## SGV1, Serine/threonine-protein kinase BUR1, Saccharomyces cerevisiae [P23293]

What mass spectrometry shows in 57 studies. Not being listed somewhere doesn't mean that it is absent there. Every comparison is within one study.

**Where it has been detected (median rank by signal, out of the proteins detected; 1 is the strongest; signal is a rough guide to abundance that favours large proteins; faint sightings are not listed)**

- cultured cells: #1700 of 3700 (49 studies, middle half 1400 to 2000)

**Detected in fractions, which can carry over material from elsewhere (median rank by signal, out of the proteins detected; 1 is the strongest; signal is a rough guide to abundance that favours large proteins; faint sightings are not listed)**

- cultured cells, crude membranes: #390 of 3500 (1 study)
- cultured cells, 78,000 g pellet: #380 of 2800 (1 study)
- cultured cells, nucleus: #430 of 3400 (1 study)
- cultured cells, 24,000 g pellet: #580 of 3400 (1 study)
- cultured cells, chromatin: #740 of 4300 (2 studies, 690 to 790)
- cultured cells, carbonate-washed membranes: #610 of 2900 (1 study)
- cultured cells, 1,000 g pellet: #740 of 3900 (1 study)
- cultured cells, 12,000 g pellet: #740 of 3600 (1 study)
- cultured cells, 6,000 g pellet: #960 of 4000 (1 study)
- cultured cells, 3,000 g pellet: #960 of 3900 (1 study)

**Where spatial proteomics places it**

- nucleus: yeast cells

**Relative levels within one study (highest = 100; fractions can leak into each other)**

- fractions of cultured cells: crude membranes 100, carbonate-washed membranes 75, whole 62, ER membranes, Rtn1 immunoisolation 34
- fractions of cultured cells: 78,000 g pellet 100, 1,000 g pellet 81, 24,000 g pellet 72, 3,000 g pellet 69, down to cytosol 12

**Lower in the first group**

- desiccated and rehydrated soluble fraction vs total lysate [clarified lysate of Saccharomyces cerevisiae BY4742 cells from log-phase culture]: 1.5-fold (n=3)

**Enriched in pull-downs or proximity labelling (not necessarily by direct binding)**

- HA-PUB1 WT pull-down vs background control pull-down [anti-HA pull-downs from Saccharomyces cerevisiae cell lysates]: 6.3-fold (n=5)
- telomeric DNA bait vs control DNA bait pull-down [pull-downs with DNA baits from soluble protein extracts of telomerase-negative (tlc1) Saccharomyces cerevisiae cells at senescence]: 120-fold (n=4)
- TurboID-V5-Rts3 vs TurboID-V5-Envy [streptavidin pull-downs from biotin-labelled Saccharomyces cerevisiae cells treated with rapamycin (200 ng/ml, 30 min)]: 2-fold (n=3)

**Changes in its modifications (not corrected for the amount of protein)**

- S25 phosphorylation (P23293): nitrogen starvation vs exponential growth, wild type [Saccharomyces cerevisiae wild-type cells grown in synthetic dextrose complete medium]: 3.1-fold lower (n=6)
- S400 phosphorylation (P23293): starvation vs exponential growth [Saccharomyces cerevisiae BY4741 cells]: 5.1-fold higher (n=2)
- S417 phosphorylation (P23293): 8 days of starvation vs exponential growth, both untreated [Saccharomyces cerevisiae cells grown in SD medium]: 2.5-fold higher (n=3)
- S615 phosphorylation (P23293): starvation vs exponential growth [Saccharomyces cerevisiae BY4741 cells]: 8.9-fold lower (n=2)
- T405 phosphorylation (P23293): 8 days of starvation vs exponential growth, both untreated [Saccharomyces cerevisiae cells grown in SD medium]: quantified only in day 8 untreated (n=3)
- T405 phosphorylation (P23293): nitrogen starvation vs exponential growth, wild type [Saccharomyces cerevisiae wild-type cells grown in synthetic dextrose complete medium]: 1.8-fold lower (n=6)